== OST1 (Dolichyl-diphosphooligosaccharide--protein glycosyltransferase subunit 1) in Candida albicans ==

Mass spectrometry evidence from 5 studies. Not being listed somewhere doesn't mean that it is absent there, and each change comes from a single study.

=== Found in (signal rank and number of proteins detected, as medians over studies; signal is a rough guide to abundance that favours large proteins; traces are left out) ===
- cultured cells — no. 870 of 3600 (3 studies, 850 to 1300)
- bone marrow-derived macrophages (Mus musculus with Candida albicans) — no. 2600 of 9300 (1 study)

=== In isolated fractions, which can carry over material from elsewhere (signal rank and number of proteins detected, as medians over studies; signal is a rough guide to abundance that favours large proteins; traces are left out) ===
- cultured cells, mitochondria — no. 300 of 2000 (1 study)

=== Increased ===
- Candida albicans SC5314 cells; Lee medium vs YNB minimal medium: 2.4× (n=4)
- Candida albicans SC5314 cells; Spider medium vs YNB minimal medium: 1.8× (n=4)